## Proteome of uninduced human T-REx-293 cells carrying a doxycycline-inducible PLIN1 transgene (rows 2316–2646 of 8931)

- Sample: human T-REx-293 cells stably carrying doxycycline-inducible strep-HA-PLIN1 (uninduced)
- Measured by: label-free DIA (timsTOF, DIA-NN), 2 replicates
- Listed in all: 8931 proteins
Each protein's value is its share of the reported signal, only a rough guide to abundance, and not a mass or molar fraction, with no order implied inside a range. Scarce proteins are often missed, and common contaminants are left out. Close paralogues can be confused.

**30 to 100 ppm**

| Symbol | Protein name |
| --- | --- |
| AAR2 | Protein AAR2 homolog |
| ABI1 | Abl interactor 1 |
| ACACA | Acetyl-CoA carboxylase 1 |
| ACOT1 | Acyl-coenzyme A thioesterase 1 |
| ACOX1 | Peroxisomal acyl-coenzyme A oxidase 1 |
| ACTN2 | Alpha-actinin-2 |
| ACTR10 | Actin-related protein 10 |
| ADK | Adenosine kinase |
| AIF1L | Allograft inflammatory factor 1-like |
| AK1 | Adenylate kinase isoenzyme 1 |
| AK4 | Adenylate kinase 4, mitochondrial |
| AKAP8 | A-kinase anchor protein 8 |
| ALG8 | Dolichyl pyrophosphate Glc1Man9GlcNAc2 alpha-1,3-glucosyltransferase |
| ANO6 | Anoctamin-6 |
| ARHGAP1 | Rho GTPase-activating protein 1 |
| ARHGAP17 | Rho GTPase-activating protein 17 |
| ARL2BP | ADP-ribosylation factor-like protein 2-binding protein |
| ARL6IP4 | ADP-ribosylation factor-like protein 6-interacting protein 4 |
| ARMC5 | Armadillo repeat-containing protein 5 |
| ARVCF | Splicing regulator ARVCF |
| ASCC3 | Activating signal cointegrator 1 complex subunit 3 |
| ASDURF | ASNSD1 upstream open reading frame protein |
| ATG3 | Ubiquitin-like-conjugating enzyme ATG3 |
| ATM | Serine-protein kinase ATM |
| ATOX1 | Copper transport protein ATOX1 |
| ATP5MJ | ATP synthase F(0) complex subunit j, mitochondrial |
| ATP6V0A1 | V-type proton ATPase 116 kDa subunit a 1 |
| ATP6V0A2 | V-type proton ATPase 116 kDa subunit a 2 |
| ATP6V1E1 | V-type proton ATPase subunit E 1 |
| ATP6V1H | V-type proton ATPase subunit H |
| ATRX | Transcriptional regulator ATRX |
| ATXN2 | Ataxin-2 |
| AUP1 | Lipid droplet-regulating VLDL assembly factor AUP1 |
| BAIAP2L1 | BAR/IMD domain-containing adapter protein 2-like 1 |
| BCS1L | Mitochondrial chaperone BCS1 |
| CAB39 | Calcium-binding protein 39 |
| CAPN2 | Calpain-2 catalytic subunit |
| CBFB | Core-binding factor subunit beta |
| CCDC43 | Coiled-coil domain-containing protein 43 |
| CCDC8 | Coiled-coil domain-containing protein 8 |
| CD47 | Leukocyte surface antigen CD47 |
| CDC27 | Cell division cycle protein 27 homolog |
| CDC40 | Pre-mRNA-processing factor 17 |
| CDK9 | Cyclin-dependent kinase 9 |
| CDKN2A | Cyclin-dependent kinase inhibitor 2A |
| CEP85 | Centrosomal protein of 85 kDa |
| CHERP | Calcium homeostasis endoplasmic reticulum protein |
| CHMP1B | Charged multivesicular body protein 1b |
| CHMP2A | Charged multivesicular body protein 2a |
| CKAP2 | Cytoskeleton-associated protein 2 |
| CLPTM1L | Lipid scramblase CLPTM1L |
| CMTR1 | Cap-specific mRNA (nucleoside-2'-O-)-methyltransferase 1 |
| COPS6 | COP9 signalosome complex subunit 6 |
| COQ8B | Atypical kinase COQ8B, mitochondrial |
| COX5B | Cytochrome c oxidase subunit 5B, mitochondrial |
| COX7A2L | Cytochrome c oxidase subunit 7A2-like, mitochondrial |
| CSNK1E | Casein kinase I isoform epsilon |
| CSTF1 | Cleavage stimulation factor subunit 1 |
| CTBP1 | C-terminal-binding protein 1 |
| CTSA | Lysosomal protective protein |
| CUL1 | Cullin-1 |
| CYFIP2 | Cytoplasmic FMR1-interacting protein 2 |
| DDX51 | ATP-dependent RNA helicase DDX51 |
| DERA | Deoxyribose-phosphate aldolase |
| DFFA | DNA fragmentation factor subunit alpha |
| DHX16 | Pre-mRNA-splicing factor ATP-dependent RNA helicase DHX16 |
| DHX36 | ATP-dependent DNA/RNA helicase DHX36 |
| DIDO1 | Death-inducer obliterator 1 |
| DNAJC2 | DnaJ homolog subfamily C member 2 |
| DNAJC21 | DnaJ homolog subfamily C member 21 |
| DPCD | Protein DPCD |
| DPYSL5 | Dihydropyrimidinase-related protein 5 |
| ECHDC1 | Ethylmalonyl-CoA decarboxylase |
| EHD4 | EH domain-containing protein 4 |
| EIF2B2 | Translation initiation factor eIF2B subunit beta |
| EIF2B5 | Translation initiation factor eIF2B subunit epsilon |
| EIF2D | Eukaryotic translation initiation factor 2D |
| ELMOD2 | ELMO domain-containing protein 2 |
| ELP1 | Elongator complex protein 1 |
| EMC10 | ER membrane protein complex subunit 10 |
| EMC7 | Endoplasmic reticulum membrane protein complex subunit 7 |
| EPHA2 | Ephrin type-A receptor 2 |
| ESYT2 | Extended synaptotagmin-2 |
| EXOSC1 | Exosome complex component CSL4 |
| EXOSC3 | Exosome complex component RRP40 |
| F11R | Junctional adhesion molecule A |
| FADS2 | Acyl-CoA 6-desaturase |
| FANCD2 | Fanconi anemia group D2 protein |
| FASTKD2 | FAST kinase domain-containing protein 2, mitochondrial |
| FDXR | NADPH:adrenodoxin oxidoreductase, mitochondrial |
| FHOD1 | FH1/FH2 domain-containing protein 1 |
| FIS1 | Mitochondrial fission 1 protein |
| FRG1 | Protein FRG1 |
| FUCA1 | Tissue alpha-L-fucosidase |
| FXR1 | RNA-binding protein FXR1 |
| G3BP2 | Ras GTPase-activating protein-binding protein 2 |
| GAA | Lysosomal alpha-glucosidase |
| GALK1 | Galactokinase |
| GALM | Galactose mutarotase |
| GAMT | Guanidinoacetate N-methyltransferase |
| GATD1 | Glutamine amidotransferase-like class 1 domain-containing protein 1 |
| GBF1 | Golgi-specific brefeldin A-resistance guanine nucleotide exchange factor 1 |
| GCDH | Glutaryl-CoA dehydrogenase, mitochondrial |
| GFM2 | Ribosome-releasing factor 2, mitochondrial |
| GINS1 | DNA replication complex GINS protein PSF1 |
| GIPC1 | PDZ domain-containing protein GIPC1 |
| GLG1 | Golgi apparatus protein 1 |
| GNAI1 | Guanine nucleotide-binding protein G(i) subunit alpha-1 |
| GNL1 | Guanine nucleotide-binding protein-like 1 |
| GOLGA4 | Golgin subfamily A member 4 |
| GOLIM4 | Golgi integral membrane protein 4 |
| GOLT1B | Vesicle transport protein GOT1B |
| GORASP2 | Golgi reassembly-stacking protein 2 |
| GPAA1 | GPI-anchor transamidase component GPAA1 |
| GRAMD1A | Protein Aster-A |
| GRPEL2 | GrpE protein homolog 2, mitochondrial |
| GSTM3 | Glutathione S-transferase Mu 3 |
| GTF3C3 | General transcription factor 3C polypeptide 3 |
| GTF3C5 | General transcription factor 3C polypeptide 5 |
| GTPBP10 | GTP-binding protein 10 |
| GYG1 | Glycogenin-1 |
| HAX1 | HCLS1-associated protein X-1 |
| HIBCH | 3-hydroxyisobutyryl-CoA hydrolase, mitochondrial |
| HLA-B | HLA class I histocompatibility antigen, B alpha chain |
| HLA-C | HLA class I histocompatibility antigen, C alpha chain |
| HMGN4 | High mobility group nucleosome-binding domain-containing protein 4 |
| HMGN5 | High mobility group nucleosome-binding domain-containing protein 5 |
| IFT25 | Intraflagellar transport protein 25 homolog |
| IMPA1 | Inositol monophosphatase 1 |
| INA | Alpha-internexin |
| INTS7 | Integrator complex subunit 7 |
| IQGAP2 | Ras GTPase-activating-like protein IQGAP2 |
| IRF2BP1 | Interferon regulatory factor 2-binding protein 1 |
| IRGQ | Immunity-related GTPase family Q protein |
| ISY1 | Pre-mRNA-splicing factor ISY1 homolog |
| IWS1 | Protein IWS1 homolog |
| KDM4D | Lysine-specific demethylase 4D |
| KIF21A | Kinesin-like protein KIF21A |
| KIF2C | Kinesin-like protein KIF2C |
| KIN | DNA/RNA-binding protein KIN17 |
| KNOP1 | Lysine-rich nucleolar protein 1 |
| KPNA4 | Importin subunit alpha-3 |
| LACTB2 | Endoribonuclease LACTB2 |
| LARP4 | La-related protein 4 |
| LARP4B | La-related protein 4B |
| LCLAT1 | Lysocardiolipin acyltransferase 1 |
| LDAH | Lipid droplet-associated hydrolase |
| LEMD3 | Inner nuclear membrane protein Man1 |
| LIN7A | Protein lin-7 homolog A |
| LRRC49 | Leucine-rich repeat-containing protein 49 |
| LSR | Lipolysis-stimulated lipoprotein receptor |
| M6PR | Cation-dependent mannose-6-phosphate receptor |
| MACF1 | Microtubule-actin cross-linking factor 1, isoforms 1/2/3/4/5 |
| MAN2B1 | Lysosomal alpha-mannosidase |
| MAPK3 | Mitogen-activated protein kinase 3 |
| MBD3 | Methyl-CpG-binding domain protein 3 |
| METAP1 | Methionine aminopeptidase 1 |
| METTL5 | rRNA N(6)-adenosine-methyltransferase METTL5 |
| MGST1 | Microsomal glutathione S-transferase 1 |
| MGST3 | Glutathione S-transferase 3, mitochondrial |
| MLF2 | Myeloid leukemia factor 2 |
| MLYCD | Malonyl-CoA decarboxylase, mitochondrial |
| MORF4L1 | Mortality factor 4-like protein 1 |
| MPG | DNA-3-methyladenine glycosylase |
| MPST | 3-mercaptopyruvate sulfurtransferase |
| MRGBP | MRG/MORF4L-binding protein |
| MRM3 | rRNA methyltransferase 3, mitochondrial |
| MRPL17 | Large ribosomal subunit protein bL17m |
| MRPL27 | Large ribosomal subunit protein bL27m |
| MRPL3 | Large ribosomal subunit protein uL3m |
| MRPL38 | Large ribosomal subunit protein mL38 |
| MRPL45 | Large ribosomal subunit protein mL45 |
| MRPL47 | Large ribosomal subunit protein uL29m |
| MRPL50 | Large ribosomal subunit protein mL50 |
| MRPS25 | Small ribosomal subunit protein mS25 |
| MRPS33 | Small ribosomal subunit protein mS33 |
| MYH14 | Myosin-14 |
| MYH16 | Putative uncharacterized protein MYH16 |
| MYO1D | Unconventional myosin-Id |
| NAPG | Gamma-soluble NSF attachment protein |
| NCAPH | Condensin complex subunit 2 |
| NDRG3 | Protein NDRG3 |
| NDUFA11 | NADH dehydrogenase [ubiquinone] 1 alpha subcomplex subunit 11 |
| NDUFB6 | NADH dehydrogenase [ubiquinone] 1 beta subcomplex subunit 6 |
| NELFB | Negative elongation factor B |
| NFS1 | Cysteine desulfurase |
| NIF3L1 | NIF3-like protein 1 |
| NME4 | Nucleoside diphosphate kinase, mitochondrial |
| NRBP1 | Nuclear receptor-binding protein |
| NUP188 | Nucleoporin NUP188 |
| NUP37 | Nucleoporin Nup37 |
| NUP42 | Nucleoporin NUP42 |
| OCRL | Inositol polyphosphate 5-phosphatase OCRL |
| OSBP | Oxysterol-binding protein 1 |
| PAK1IP1 | p21-activated protein kinase-interacting protein 1 |
| PARN | Poly(A)-specific ribonuclease PARN |
| PCM1 | Pericentriolar material 1 protein |
| PDCD2L | Programmed cell death protein 2-like |
| PGP | Glycerol-3-phosphate phosphatase |
| PHAX | Phosphorylated adapter RNA export protein |
| PHRF1 | PHD and RING finger domain-containing protein 1 |
| PKP2 | Plakophilin-2 |
| PLCG1 | 1-phosphatidylinositol 4,5-bisphosphate phosphodiesterase gamma-1 |
| PLOD2 | Procollagen-lysine,2-oxoglutarate 5-dioxygenase 2 |
| PLOD3 | Multifunctional procollagen lysine hydroxylase and glycosyltransferase LH3 |
| PLPBP | Pyridoxal phosphate homeostasis protein |
| PM20D2 | Xaa-Arg dipeptidase |
| PMM1 | Phosphomannomutase 1 |
| POGZ | Pogo transposable element with ZNF domain |
| POLA1 | DNA polymerase alpha catalytic subunit |
| POLR1A | DNA-directed RNA polymerase I subunit RPA1 |
| POLR1G | DNA-directed RNA polymerase I subunit RPA34 |
| POLRMT | DNA-directed RNA polymerase, mitochondrial |
| POP7 | Ribonuclease P protein subunit p20 |
| PPP1R10 | Serine/threonine-protein phosphatase 1 regulatory subunit 10 |
| PPP3CA | Protein phosphatase 3 catalytic subunit alpha |
| PRCC | Proline-rich protein PRCC |
| PRCP | Lysosomal Pro-X carboxypeptidase |
| PRIM1 | DNA primase small subunit |
| PRKACA/PRKACB | cAMP-dependent protein kinase catalytic subunit alpha |
| PRKAR2A | cAMP-dependent protein kinase type II-alpha regulatory subunit |
| PRKRA | Interferon-inducible double-stranded RNA-dependent protein kinase activator A |
| PSMD5 | 26S proteasome non-ATPase regulatory subunit 5 |
| PTBP3 | Polypyrimidine tract-binding protein 3 |
| PTGFRN | Prostaglandin F2 receptor negative regulator |
| PTPN13 | Tyrosine-protein phosphatase non-receptor type 13 |
| RAB12 | Ras-related protein Rab-12 |
| RABL3 | Rab-like protein 3 |
| RABL6 | Rab-like protein 6 |
| RAD23A | UV excision repair protein RAD23 homolog A |
| RBM26 | RNA-binding protein 26 |
| RECQL | ATP-dependent DNA helicase Q1 |
| RETREG3 | Reticulophagy regulator 3 |
| REXO4 | RNA exonuclease 4 |
| RFC1 | Replication factor C subunit 1 |
| RIDA | 2-iminobutanoate/2-iminopropanoate deaminase |
| RIOK2 | Serine/threonine-protein kinase RIO2 |
| RPP25L | Ribonuclease P protein subunit p25-like protein |
| RPP30 | Ribonuclease P protein subunit p30 |
| RRAS2 | Ras-related protein R-Ras2 |
| RSL24D1 | Probable ribosome biogenesis protein RLP24 |
| RTF2 | Replication termination factor 2 |
| S100A10 | Protein S100-A10 |
| SAP30BP | SAP30-binding protein |
| SART3 | Spliceosome associated factor 3, U4/U6 recycling protein |
| SCCPDH | Saccharopine dehydrogenase-like oxidoreductase |
| SCD5 | Stearoyl-CoA desaturase 5 |
| SCRIB | Protein scribble homolog |
| SCRN1 | Secernin-1 |
| SDF2 | Stromal cell-derived factor 2 |
| SEC23IP | SEC23-interacting protein |
| SFXN2 | Sideroflexin-2 |
| SGPL1 | Sphingosine-1-phosphate lyase 1 |
| SH3BGRL3 | SH3 domain-binding glutamic acid-rich-like protein 3 |
| SHTN1 | Shootin-1 |
| SKIC2 | Superkiller complex protein 2 |
| SLC38A1 | Sodium-coupled neutral amino acid symporter 1 |
| SLC39A14 | Metal cation symporter ZIP14 |
| SLFN11 | Schlafen family member 11 |
| SLK | STE20-like serine/threonine-protein kinase |
| SLX9 | Ribosome biogenesis protein SLX9 homolog |
| SMARCA1 | SWI/SNF-related matrix-associated actin-dependent regulator of chromatin subfamily A member 1 |
| SMARCD2 | SWI/SNF-related matrix-associated actin-dependent regulator of chromatin subfamily D member 2 |
| SMCHD1 | Structural maintenance of chromosomes flexible hinge domain-containing protein 1 |
| SMG1 | Serine/threonine-protein kinase SMG1 |
| SMPD4 | Sphingomyelin phosphodiesterase 4 |
| SNAP29 | Synaptosomal-associated protein 29 |
| SNF8 | Vacuolar-sorting protein SNF8 |
| SNTB2 | Beta-2-syntrophin |
| SNX9 | Sorting nexin-9 |
| SREK1 | Splicing regulatory glutamine/lysine-rich protein 1 |
| SSU72 | RNA polymerase II subunit A C-terminal domain phosphatase SSU72 |
| STK26 | Serine/threonine-protein kinase 26 |
| STRN3 | Striatin-3 |
| SURF6 | Surfeit locus protein 6 |
| TAMM41 | Phosphatidate cytidylyltransferase, mitochondrial |
| TATDN1 | Deoxyribonuclease TATDN1 |
| TAX1BP3 | Tax1-binding protein 3 |
| TBC1D1 | TBC1 domain family member 1 |
| TBC1D10B | TBC1 domain family member 10B |
| TBCD | Tubulin-specific chaperone D |
| TBL1XR1 | F-box-like/WD repeat-containing protein TBL1XR1 |
| TCAF1 | TRPM8 channel-associated factor 1 |
| THOC1 | THO complex subunit 1 |
| THOC7 | THO complex subunit 7 |
| TIGAR | Fructose-2,6-bisphosphatase TIGAR |
| TIMMDC1 | Complex I assembly factor TIMMDC1, mitochondrial |
| TMEM165 | Putative divalent cation/proton antiporter TMEM165 |
| TMEM205 | Transmembrane protein 205 |
| TMEM214 | Transmembrane protein 214 |
| TMEM230 | Transmembrane protein 230 |
| TMEM259 | Membralin |
| TMSB10 | Thymosin beta-10 |
| TMX3 | Protein disulfide-isomerase TMX3 |
| TMX4 | Thioredoxin-related transmembrane protein 4 |
| TPP1 | Tripeptidyl-peptidase 1 |
| TPX2 | Targeting protein for Xklp2 |
| TRIP12 | E3 ubiquitin-protein ligase TRIP12 |
| TRMT1L | tRNA (guanine(27)-N(2))-dimethyltransferase |
| TRMT61A | tRNA (adenine(58)-N(1))-methyltransferase catalytic subunit TRMT61A |
| TRNT1 | CCA tRNA nucleotidyltransferase 1, mitochondrial |
| TRUB1 | Pseudouridylate synthase TRUB1 |
| TSC1 | Hamartin |
| TSNAX | Translin-associated protein X |
| TTN | Titin |
| TUBG1 | Tubulin gamma-1 chain |
| TXLNG | Gamma-taxilin |
| UBE2O | (E3-independent) E2 ubiquitin-conjugating enzyme |
| UBE2Z | Ubiquitin-conjugating enzyme E2 Z |
| UBFD1 | Ubiquitin domain-containing protein UBFD1 |
| UBR4 | E3 ubiquitin-protein ligase UBR4 |
| UBXN7 | UBX domain-containing protein 7 |
| UCHL3 | Ubiquitin carboxyl-terminal hydrolase isozyme L3 |
| UEVLD | Ubiquitin-conjugating enzyme E2 variant 3 |
| UPF3B | Regulator of nonsense transcripts 3B |
| UQCC1 | Ubiquinol-cytochrome c reductase complex assembly factor 1 |
| UTP25 | U3 small nucleolar RNA-associated protein 25 homolog |
| UTP3 | Something about silencing protein 10 |
| VAMP5 | Vesicle-associated membrane protein 5 |
| WASF2 | Actin-binding protein WASF2 |
| WDR48 | WD repeat-containing protein 48 |
| XPO7 | Exportin-7 |
| YEATS4 | YEATS domain-containing protein 4 |
| YIPF6 | Protein YIPF6 |
| YKT6 | Synaptobrevin homolog YKT6 |
| YLPM1 | YLP motif-containing protein 1 |
| ZBTB11 | Zinc finger and BTB domain-containing protein 11 |
| ZNF143 | Zinc finger protein 143 |
| ZNF512 | Zinc finger protein 512 |
| ZPR1 | Zinc finger protein ZPR1 |
| ZW10 | Centromere/kinetochore protein zw10 homolog |